# VIT_13s0067g00710 (Nascent polypeptide-associated complex subunit alpha-like protein) in Vitis vinifera

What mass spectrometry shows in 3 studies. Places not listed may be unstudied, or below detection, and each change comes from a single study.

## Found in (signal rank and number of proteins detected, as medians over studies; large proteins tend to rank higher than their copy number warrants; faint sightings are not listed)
- berry mesocarp | #130 of 1400 (1 study)
- leaf petiole | #240 of 3900 (1 study)
- young leaf (Vitis vinifera with Grapevine red blotch virus) | #330 of 2400 (1 study)
- young leaf | #350 of 2400 (1 study)
- leaf petiole (Vitis vinifera with Grapevine red blotch virus) | #520 of 4000 (1 study)
- leaf | #460 of 2900 (1 study)
- leaf (Vitis vinifera with Grapevine red blotch virus) | #560 of 3000 (1 study)
- berry skin (Vitis vinifera with Vitis berlandieri with Vitis riparia) | #420 of 1000 (1 study)
- berry skin (Vitis vinifera with Vitis labrusca) | #430 of 820 (1 study)
- berry skin | #500 of 1000 (1 study)